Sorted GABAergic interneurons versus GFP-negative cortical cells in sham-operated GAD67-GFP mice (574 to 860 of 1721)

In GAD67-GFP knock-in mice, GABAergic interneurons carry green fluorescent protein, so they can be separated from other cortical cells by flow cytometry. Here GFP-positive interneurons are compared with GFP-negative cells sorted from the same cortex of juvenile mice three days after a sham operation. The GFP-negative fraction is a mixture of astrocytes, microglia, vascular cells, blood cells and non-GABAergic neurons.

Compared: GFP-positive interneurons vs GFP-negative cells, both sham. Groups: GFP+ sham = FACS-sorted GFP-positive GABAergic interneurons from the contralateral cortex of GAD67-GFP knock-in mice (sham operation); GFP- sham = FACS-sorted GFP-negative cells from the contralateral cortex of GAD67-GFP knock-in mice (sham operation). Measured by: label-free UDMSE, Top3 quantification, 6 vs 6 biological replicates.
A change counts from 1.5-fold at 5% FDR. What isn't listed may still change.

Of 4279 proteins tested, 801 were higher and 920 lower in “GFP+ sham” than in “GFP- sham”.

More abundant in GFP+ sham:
• Tdrd1, Tudor domain-containing protein 1; 2.6×, 6/6 agree
• Pcyt1b, Choline-phosphate cytidylyltransferase B; 2.6×, 6/6 agree
• Ckap5, Cytoskeleton-associated protein 5; 2.6×, 6/6 agree
• Ppip5k1, Inositol hexakisphosphate and diphosphoinositol-pentakisphosphate kinase 1; 2.6×, 6/6 agree
• Bpnt1, 3'(2'),5'-bisphosphate nucleotidase 1; 2.6×, 5/6 agree
• Rasa2, Ras GTPase-activating protein 2; 2.6×, 4/4 agree
• Myo15a, Unconventional myosin-XV; 2.6×, 6/6 agree
• Ube3b, Ubiquitin-protein ligase E3B; 2.6×, 5/5 agree
• Tmem263, Transmembrane protein 263; 2.6×, 6/6 agree
• Kat2b, Histone acetyltransferase KAT2B; 2.6×, 6/6 agree
• Caprin1, Caprin-1; 2.6×, 6/6 agree
• Tle1, Transducin-like enhancer protein 1; 2.6×, 6/6 agree
• Cirbp, Cold-inducible RNA-binding protein; 2.5×, 6/6 agree
• Ubr4, E3 ubiquitin-protein ligase UBR4; 2.5×, 6/6 agree
• Myo1f, Unconventional myosin-If; 2.5×, 6/6 agree
• Ank1, Ankyrin-1; 2.5×, 6/6 agree
• Fmnl3, Formin-like protein 3; 2.5×, 6/6 agree
• Gdap1, Ganglioside-induced differentiation-associated protein 1; 2.5×, 6/6 agree
• Cep112, Centrosomal protein of 112 kDa; 2.5×, 6/6 agree
• Fabp3, Fatty acid-binding protein, heart; 2.5×, 6/6 agree
• Vps50, Syndetin; 2.5×, 6/6 agree
• Sun2, SUN domain-containing protein 2; 2.5×, 6/6 agree
• Amph, Amphiphysin; 2.5×, 6/6 agree
• Naa50, N-alpha-acetyltransferase 50; 2.5×, 6/6 agree
• Plaa, Phospholipase A-2-activating protein; 2.5×, 6/6 agree
• Slc25a23, Mitochondrial adenyl nucleotide antiporter SLC25A23; 2.5×, 6/6 agree
• Bmi1, Polycomb complex protein BMI-1; 2.5×, 6/6 agree
• Q8R3Y5, Uncharacterized protein C19orf47 homolog; 2.5×, 6/6 agree
• Txnrd2, Thioredoxin reductase 2, mitochondrial; 2.5×, 6/6 agree
• Pgrmc1, Membrane-associated progesterone receptor component 1; 2.5×, 6/6 agree
• Lats2, Serine/threonine-protein kinase LATS2; 2.5×, 6/6 agree
• Bola1, BolA-like protein 1; 2.5×, 6/6 agree
• Cpne2, Copine-2; 2.5×, 5/6 agree
• S100a13, Protein S100-A13; 2.4×, 6/6 agree
• Snca, Alpha-synuclein; 2.4×, 6/6 agree
• Eif4g2, Eukaryotic translation initiation factor 4 gamma 2; 2.4×, 6/6 agree
• Ddx3x, ATP-dependent RNA helicase DDX3X; 2.4×, 6/6 agree
• Shmt1, Serine hydroxymethyltransferase, cytosolic; 2.4×, 5/5 agree
• Cdk1, Cyclin-dependent kinase 1; 2.4×, 5/5 agree
• Mcf2l, Guanine nucleotide exchange factor DBS; 2.4×, 6/6 agree
• Ythdf1, YTH domain-containing family protein 1; 2.4×, 6/6 agree
• Ttc7b, Tetratricopeptide repeat protein 7B; 2.4×, 5/6 agree
• Lemd3, Inner nuclear membrane protein Man1; 2.4×, 6/6 agree
• Vwa5b1, von Willebrand factor A domain-containing protein 5B1; 2.4×, 4/5 agree
• Tgoln1, Trans-Golgi network integral membrane protein 1; 2.4×, 5/6 agree
• Bcr, Breakpoint cluster region protein; 2.4×, 6/6 agree
• Gria3, Glutamate receptor 3; 2.4×, 6/6 agree
• Ckmt2, Creatine kinase S-type, mitochondrial; 2.4×, 5/6 agree
• Thoc2, THO complex subunit 2; 2.4×, 5/6 agree
• H3c2, Histone H3.2; 2.4×, 6/6 agree
• Pik3ca, Phosphatidylinositol 4,5-bisphosphate 3-kinase catalytic subunit alpha isoform; 2.4×, 6/6 agree
• Rtn1, Reticulon-1; 2.4×, 6/6 agree
• Ftl1, Ferritin light chain 1; 2.4×, 6/6 agree
• Cdkn1b, Cyclin-dependent kinase inhibitor 1B; 2.4×, 6/6 agree
• Cdc26, Anaphase-promoting complex subunit CDC26; 2.4×, 6/6 agree
• Ccdc167, Coiled-coil domain-containing protein 167; 2.4×, 6/6 agree
• Tbcc, Tubulin-specific chaperone C; 2.4×, 4/4 agree
• Acaca, Acetyl-CoA carboxylase 1; 2.4×, 6/6 agree
• Sh3d19, SH3 domain-containing protein 19; 2.3×, 4/5 agree
• Dsg2, Desmoglein-2; 2.3×, 6/6 agree
• Sdk2, Protein sidekick-2; 2.3×, 5/5 agree
• Macroh2a2, Core histone macro-H2A.2; 2.3×, 6/6 agree
• Ube2e2, Ubiquitin-conjugating enzyme E2 E2; 2.3×, 5/5 agree
• Ppie, Peptidyl-prolyl cis-trans isomerase E; 2.3×, 6/6 agree
• Naip2, Baculoviral IAP repeat-containing protein 1b; 2.3×, 6/6 agree
• Phf14, PHD finger protein 14; 2.3×, 6/6 agree
• Epm2aip1, EPM2A-interacting protein 1; 2.3×, 6/6 agree
• Grin2b, Glutamate receptor ionotropic, NMDA 2B; 2.3×, 5/6 agree
• Irag1, Inositol 1,4,5-triphosphate receptor associated 1; 2.3×, 6/6 agree
• Exosc2, Exosome complex component RRP4; 2.3×, 4/4 agree
• Pcbd2, Pterin-4-alpha-carbinolamine dehydratase 2; 2.3×, 6/6 agree
• Atp10d, Phospholipid-transporting ATPase VD; 2.3×, 6/6 agree
• Rere, Arginine-glutamic acid dipeptide repeats protein; 2.3×, 6/6 agree
• Chchd6, MICOS complex subunit Mic25; 2.3×, 6/6 agree
• Creld1, Protein disulfide isomerase Creld1; 2.3×, 6/6 agree
• Mtss2, Protein MTSS 2; 2.3×, 6/6 agree
• Rilpl1, RILP-like protein 1; 2.3×, 6/6 agree
• Flot1, Flotillin-1; 2.3×, 6/6 agree
• Cdk12, Cyclin-dependent kinase 12; 2.3×, 6/6 agree
• Knl1, Outer kinetochore KNL1 complex subunit KNL1; 2.3×, 5/6 agree
• Eef1a2, Elongation factor 1-alpha 2; 2.2×, 6/6 agree
• Ndrg3, Protein NDRG3; 2.2×, 6/6 agree
• Ranbp3, Ran-binding protein 3; 2.2×, 6/6 agree
• Pfn2, Profilin-2; 2.2×, 6/6 agree
• Stxbp1, Syntaxin-binding protein 1; 2.2×, 6/6 agree
• Irag2, Inositol 1,4,5-triphosphate receptor associated 2; 2.2×, 5/6 agree
• Apob, Apolipoprotein B-100; 2.2×, 6/6 agree
• Rpl31, Large ribosomal subunit protein eL31; 2.2×, 6/6 agree
• Nfix, Nuclear factor 1 X-type; 2.2×, 6/6 agree
• Map4k2, Mitogen-activated protein kinase kinase kinase kinase 2; 2.2×, 6/6 agree
• Isg20l2, Interferon-stimulated 20 kDa exonuclease-like 2; 2.2×, 6/6 agree
• Ahsa1, Activator of 90 kDa heat shock protein ATPase homolog 1; 2.2×, 6/6 agree
• Eif1b, Eukaryotic translation initiation factor 1b; 2.2×, 6/6 agree
• Prkar1b, cAMP-dependent protein kinase type I-beta regulatory subunit; 2.2×, 2/2 agree
• Poldip3, Polymerase delta-interacting protein 3; 2.2×, 6/6 agree
• Ppp1cc, Serine/threonine-protein phosphatase PP1-gamma catalytic subunit; 2.2×, 6/6 agree
• Tdrd6, Tudor domain-containing protein 6; 2.2×, 6/6 agree
• Map1lc3b, Microtubule-associated protein 1 light chain 3 beta; 2.2×, 6/6 agree
• Msra, Mitochondrial peptide methionine sulfoxide reductase; 2.2×, 6/6 agree
• Dhx40, Probable ATP-dependent RNA helicase DHX40; 2.2×, 6/6 agree
• Gsdmd, Gasdermin-D; 2.2×, 6/6 agree
• Chmp5, Charged multivesicular body protein 5; 2.2×, 6/6 agree
• Disp1, Protein dispatched homolog 1; 2.2×, 5/5 agree
• Ubxn7, UBX domain-containing protein 7; 2.2×, 6/6 agree
• Cdc37, Hsp90 co-chaperone Cdc37; 2.2×, 6/6 agree
• Mapt, Microtubule-associated protein tau; 2.2×, 6/6 agree
• Emc10, ER membrane protein complex subunit 10; 2.2×, 6/6 agree
• Myh7b, Myosin-7B; 2.2×, 6/6 agree
• Rufy3, Protein RUFY3; 2.2×, 5/6 agree
• Srsf6, Serine/arginine-rich splicing factor 6; 2.2×, 6/6 agree
• Vsnl1, Visinin-like protein 1; 2.2×, 6/6 agree
• Cpne6, Copine-6; 2.2×, 4/4 agree
• Nherf2, Na(+)/H(+) exchange regulatory cofactor NHE-RF2; 2.2×, 5/6 agree
• Rbm20, RNA-binding protein 20; 2.1×, 6/6 agree
• Agap3, Arf-GAP with GTPase, ANK repeat and PH domain-containing protein 3; 2.1×, 4/4 agree
• Bag1, BAG family molecular chaperone regulator 1; 2.1×, 6/6 agree
• Kif24, Kinesin-like protein KIF24; 2.1×, 6/6 agree
• Jmy, Junction-mediating and -regulatory protein; 2.1×, 5/5 agree
• Kif2a, Kinesin-like protein KIF2A; 2.1×, 6/6 agree
• Map3k20, Mitogen-activated protein kinase kinase kinase 20; 2.1×, 5/5 agree
• Rpl27, Large ribosomal subunit protein eL27; 2.1×, 6/6 agree
• Setd5, Histone-lysine N-methyltransferase SETD5; 2.1×, 6/6 agree
• Myo3a, Myosin-IIIa; 2.1×, 3/3 agree
• Brca1, Breast cancer type 1 susceptibility protein homolog; 2.1×, 6/6 agree
• Aplf, Aprataxin and PNK-like factor; 2.1×, 2/2 agree
• Afap1, Actin filament-associated protein 1; 2.1×, 6/6 agree
• Cnrip1, CB1 cannabinoid receptor-interacting protein 1; 2.1×, 6/6 agree
• Myorg, Myogenesis-regulating glycosidase; 2.1×, 6/6 agree
• Smg1, Serine/threonine-protein kinase SMG1; 2.1×, 6/6 agree
• Gsk3a, Glycogen synthase kinase-3 alpha; 2.1×, 6/6 agree
• Prpf38a, Pre-mRNA-splicing factor 38A; 2.1×, 6/6 agree
• Uchl1, Ubiquitin carboxyl-terminal hydrolase isozyme L1; 2.1×, 6/6 agree
• Kif5c, Kinesin heavy chain isoform 5C; 2.1×, 6/6 agree
• Pdcd11, Protein RRP5 homolog; 2.1×, 6/6 agree
• Ppm1g, Protein phosphatase 1G; 2.1×, 6/6 agree
• Ap2a2, AP-2 complex subunit alpha-2; 2.1×, 5/6 agree
• Spryd4, SPRY domain-containing protein 4; 2.1×, 6/6 agree
• Rnaseh2a, Ribonuclease H2 subunit A; 2.1×, 5/5 agree
• Znf516, Zinc finger protein 516; 2.1×, 5/5 agree
• Snrpe, Small nuclear ribonucleoprotein E; 2.1×, 5/6 agree
• Rpl14, Large ribosomal subunit protein eL14; 2.1×, 6/6 agree
• Pogz, Pogo transposable element with ZNF domain; 2.1×, 6/6 agree
• Dkc1, H/ACA ribonucleoprotein complex subunit DKC1; 2.1×, 6/6 agree

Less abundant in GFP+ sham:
• Gdi2, Rab GDP dissociation inhibitor beta; 2.9×, 6/6 agree
• Mysm1, Deubiquitinase MYSM1; 2.9×, 3/3 agree
• Akt2, RAC-beta serine/threonine-protein kinase; 2.9×, 6/6 agree
• Agps, Alkyldihydroxyacetonephosphate synthase, peroxisomal; 2.9×, 4/4 agree
• Gnaq, Guanine nucleotide-binding protein G(q) subunit alpha; 2.9×, 6/6 agree
• Epha10, Ephrin type-A receptor 10; 2.9×, 6/6 agree
• Nlrp1b, NACHT, LRR and PYD domains-containing protein 1b allele 5; 2.9×, 6/6 agree
• Bmp2k, BMP-2-inducible protein kinase; 2.9×, 5/5 agree
• Slc6a11, Sodium- and chloride-dependent GABA transporter 3; 2.9×, 5/6 agree
• Dhrs4, Dehydrogenase/reductase SDR family member 4; 2.9×, 5/5 agree
• Lap3, Cytosol aminopeptidase; 2.9×, 6/6 agree
• Ttc14, Tetratricopeptide repeat protein 14; 2.8×, 2/2 agree
• Vps26a, Vacuolar protein sorting-associated protein 26A; 2.8×, 6/6 agree
• Csmd1, CUB and sushi domain-containing protein 1; 2.8×, 5/5 agree
• Edf1, Endothelial differentiation-related factor 1; 2.8×, 6/6 agree
• Vwa8, von Willebrand factor A domain-containing protein 8; 2.8×, 2/2 agree
• Tgm2, Protein-glutamine gamma-glutamyltransferase 2; 2.8×, 5/5 agree
• Sfxn5, Sideroflexin-5; 2.8×, 6/6 agree
• Gas2l2, GAS2-like protein 2; 2.8×, 6/6 agree
• Atxn3, Ataxin-3; 2.8×, 3/3 agree
• Gpx1, Glutathione peroxidase 1; 2.8×, 6/6 agree
• Pfkl, ATP-dependent 6-phosphofructokinase, liver type; 2.8×, 6/6 agree
• Mpi, Mannose-6-phosphate isomerase; 2.8×, 6/6 agree
• Pip4k2a, Phosphatidylinositol 5-phosphate 4-kinase type-2 alpha; 2.8×, 5/5 agree
• Pdk1, [Pyruvate dehydrogenase (acetyl-transferring)] kinase isozyme 1, mitochondrial; 2.8×, 2/2 agree
• Hprt1, Hypoxanthine-guanine phosphoribosyltransferase; 2.8×, 6/6 agree
• Pgm1, Phosphoglucomutase-1; 2.8×, 6/6 agree
• Rsu1, Ras suppressor protein 1; 2.8×, 6/6 agree
• Ppp1r3a, Protein phosphatase 1 regulatory subunit 3A; 2.8×, 6/6 agree
• Scamp1, Secretory carrier-associated membrane protein 1; 2.7×, 3/3 agree
• Sh3tc2, SH3 domain and tetratricopeptide repeat-containing protein 2; 2.7×, 6/6 agree
• Atp1b3, Sodium/potassium-transporting ATPase subunit beta-3; 2.7×, 3/3 agree
• Slc1a3, Excitatory amino acid transporter 1; 2.7×, 5/5 agree
• Pfn1, Profilin-1; 2.7×, 6/6 agree
• Hepacam, Hepatic and glial cell adhesion molecule; 2.7×, 6/6 agree
• Abcc6, ATP-binding cassette sub-family C member 6; 2.7×, 5/5 agree
• Acadl, Long-chain specific acyl-CoA dehydrogenase, mitochondrial; 2.7×, 6/6 agree
• Prodh, Proline dehydrogenase 1, mitochondrial; 2.7×, 6/6 agree
• Capza2, F-actin-capping protein subunit alpha-2; 2.7×, 6/6 agree
• Gnai2, Guanine nucleotide-binding protein G(i) subunit alpha-2; 2.7×, 6/6 agree
• Naga, Alpha-N-acetylgalactosaminidase; 2.7×, 6/6 agree
• Csrp1, Cysteine and glycine-rich protein 1; 2.7×, 6/6 agree
• Psme1, Proteasome activator complex subunit 1; 2.7×, 6/6 agree
• Arsb, Arylsulfatase B; 2.7×, 6/6 agree
• Tor1aip1, Torsin-1A-interacting protein 1; 2.7×, 5/5 agree
• Rcn2, Reticulocalbin-2; 2.7×, 6/6 agree
• Gcsh, Glycine cleavage system H protein, mitochondrial; 2.7×, 2/2 agree
• Smap2, Stromal membrane-associated protein 2; 2.6×, 6/6 agree
• Ermn, Ermin; 2.6×, 6/6 agree
• Nsun6, tRNA (cytosine(72)-C(5))-methyltransferase NSUN6; 2.6×, 2/2 agree
• Pdlim5, PDZ and LIM domain protein 5; 2.6×, 6/6 agree
• Exoc6, Exocyst complex component 6; 2.6×, 5/5 agree
• Abat, 4-aminobutyrate aminotransferase, mitochondrial; 2.6×, 6/6 agree
• Gatd3, Glutamine amidotransferase-like class 1 domain-containing protein 3, mitochondrial; 2.6×, 6/6 agree
• Pygm, Glycogen phosphorylase, muscle form; 2.6×, 6/6 agree
• Cyp4f14, Leukotriene-B4 omega-hydroxylase 3; 2.6×, 6/6 agree
• Cndp2, Cytosolic non-specific dipeptidase; 2.6×, 6/6 agree
• Rela, Transcription factor p65; 2.6×, 5/5 agree
• Nop56, Nucleolar protein 56; 2.6×, 6/6 agree
• Usp24, Ubiquitin carboxyl-terminal hydrolase 24; 2.6×, 6/6 agree
• Bcap31, B-cell receptor-associated protein 31; 2.6×, 6/6 agree
• Hsd17b11, Estradiol 17-beta-dehydrogenase 11; 2.6×, 6/6 agree
• Ezr, Ezrin; 2.6×, 6/6 agree
• Katnip, Katanin-interacting protein; 2.6×, 6/6 agree
• Akr1b1, Aldo-keto reductase family 1 member B1; 2.6×, 6/6 agree
• Pgk1, Phosphoglycerate kinase 1; 2.6×, 6/6 agree
• Abca4, Retinal-specific phospholipid-transporting ATPase ABCA4; 2.6×, 6/6 agree
• Nemf, Ribosome quality control complex subunit NEMF; 2.6×, 6/6 agree
• Hmgcl, Hydroxymethylglutaryl-CoA lyase, mitochondrial; 2.6×, 6/6 agree
• Fkbp15, FK506-binding protein 15; 2.5×, 6/6 agree
• Phrf1, PHD and RING finger domain-containing protein 1; 2.5×, 6/6 agree
• Ppp2cb, Serine/threonine-protein phosphatase 2A catalytic subunit beta isoform; 2.5×, 6/6 agree
• Map4, Microtubule-associated protein 4; 2.5×, 6/6 agree
• Ppp2r5a, Serine/threonine-protein phosphatase 2A 56 kDa regulatory subunit alpha isoform; 2.5×, 3/3 agree
• Brwd1, Bromodomain and WD repeat-containing protein 1; 2.5×, 6/6 agree
• Tonsl, Tonsoku-like protein; 2.5×, 6/6 agree
• Idh2, Isocitrate dehydrogenase [NADP], mitochondrial; 2.5×, 6/6 agree
• Tppp, Tubulin polymerization-promoting protein; 2.5×, 6/6 agree
• Snx7, Sorting nexin-7; 2.5×, 5/5 agree
• Itga6, Integrin alpha-6; 2.5×, 4/4 agree
• Itgav, Integrin alpha-V; 2.5×, 5/5 agree
• Rock1, Rho-associated protein kinase 1; 2.5×, 4/4 agree
• Mt1, Metallothionein-1; 2.5×, 2/2 agree
• Stambp, STAM-binding protein; 2.5×, 6/6 agree
• Man2b1, Lysosomal alpha-mannosidase; 2.5×, 6/6 agree
• Pcare, Photoreceptor cilium actin regulator; 2.5×, 6/6 agree
• Csad, Cysteine sulfinic acid decarboxylase; 2.5×, 3/3 agree
• Dbi, Acyl-CoA-binding protein; 2.5×, 6/6 agree
• Jak1, Tyrosine-protein kinase JAK1; 2.5×, 3/3 agree
• Tubgcp3, Gamma-tubulin complex component 3; 2.5×, 4/4 agree
• Arhgap17, Rho GTPase-activating protein 17; 2.5×, 5/5 agree
• Pmm2, Phosphomannomutase 2; 2.5×, 4/4 agree
• Filip1, Filamin-A-interacting protein 1; 2.5×, 6/6 agree
• Kpnb1, Importin subunit beta-1; 2.4×, 6/6 agree
• Dmxl1, DmX-like protein 1; 2.4×, 4/4 agree
• Aif1, Allograft inflammatory factor 1; 2.4×, 5/5 agree
• Zfpm1, Zinc finger protein ZFPM1; 2.4×, 6/6 agree
• Hmox2, Heme oxygenase 2; 2.4×, 6/6 agree
• Tpp1, Tripeptidyl-peptidase 1; 2.4×, 6/6 agree
• Pfkm, ATP-dependent 6-phosphofructokinase, muscle type; 2.4×, 6/6 agree
• Hkdc1, Hexokinase HKDC1; 2.4×, 5/5 agree
• Surf4, Surfeit locus protein 4; 2.4×, 3/3 agree
• Inf2, Inverted formin-2; 2.4×, 4/4 agree
• Emg1, Ribosomal RNA small subunit methyltransferase NEP1; 2.4×, 5/6 agree
• Ctps2, CTP synthase 2; 2.4×, 3/3 agree
• Rhoa, Transforming protein RhoA; 2.4×, 6/6 agree
• Rab3b, Ras-related protein Rab-3B; 2.4×, 6/6 agree
• Pgd, 6-phosphogluconate dehydrogenase, decarboxylating; 2.4×, 6/6 agree
• Ptbp1, Polypyrimidine tract-binding protein 1; 2.4×, 6/6 agree
• Ak2, Adenylate kinase 2, mitochondrial; 2.4×, 6/6 agree
• Wdr1, WD repeat-containing protein 1; 2.4×, 6/6 agree
• Bin1, Myc box-dependent-interacting protein 1; 2.4×, 6/6 agree
• Actb, Actin, cytoplasmic 1; 2.4×, 6/6 agree
• Sorbs1, Sorbin and SH3 domain-containing protein 1; 2.4×, 5/5 agree
• Plcl2, Inactive phospholipase C-like protein 2; 2.4×, 4/4 agree
• Iars2, Isoleucine--tRNA ligase, mitochondrial; 2.4×, 5/5 agree
• Sparcl1, SPARC-like protein 1; 2.4×, 5/5 agree
• Tuba4a, Tubulin alpha-4A chain; 2.4×, 6/6 agree
• Ppp2r1b, Serine/threonine-protein phosphatase 2A 65 kDa regulatory subunit A beta isoform; 2.4×, 6/6 agree
• Prmt8, Protein arginine N-methyltransferase 8; 2.4×, 6/6 agree
• Cstb, Cystatin-B; 2.4×, 6/6 agree
• Hebp1, Heme-binding protein 1; 2.4×, 3/3 agree
• Add3, Gamma-adducin; 2.4×, 6/6 agree
• Acap2, Arf-GAP with coiled-coil, ANK repeat and PH domain-containing protein 2; 2.4×, 6/6 agree
• Ppm1f, Protein phosphatase 1F; 2.4×, 5/5 agree
• Ywhah, 14-3-3 protein eta; 2.4×, 6/6 agree
• Parva, Alpha-parvin; 2.4×, 5/5 agree
• Arpc3, Actin-related protein 2/3 complex subunit 3; 2.4×, 6/6 agree
• Uqcrh, Cytochrome b-c1 complex subunit 6, mitochondrial; 2.4×, 6/6 agree
• Acadvl, Very long-chain specific acyl-CoA dehydrogenase, mitochondrial; 2.4×, 6/6 agree
• Npc2, NPC intracellular cholesterol transporter 2; 2.4×, 6/6 agree
• Arhgdia, Rho GDP-dissociation inhibitor 1; 2.4×, 6/6 agree
• Coro1b, Coronin-1B; 2.4×, 6/6 agree
• Map3k21, Mitogen-activated protein kinase kinase kinase 21; 2.4×, 6/6 agree
• Rabgap1, Rab GTPase-activating protein 1; 2.4×, 5/5 agree
• Dhrs7, Dehydrogenase/reductase SDR family member 7; 2.3×, 5/5 agree
• Hexb, Beta-hexosaminidase subunit beta; 2.3×, 6/6 agree
• Fancd2, Fanconi anemia group D2 protein homolog; 2.3×, 3/3 agree
• Kif3c, Kinesin-like protein KIF3C; 2.3×, 6/6 agree
• Itpr2, Inositol 1,4,5-trisphosphate-gated calcium channel ITPR2; 2.3×, 6/6 agree
• Tor1aip2, Torsin-1A-interacting protein 2; 2.3×, 5/5 agree
• Arpc2, Actin-related protein 2/3 complex subunit 2; 2.3×, 6/6 agree
• Flna, Filamin-A; 2.3×, 6/6 agree
• Itm2b, Integral membrane protein 2B; 2.3×, 2/2 agree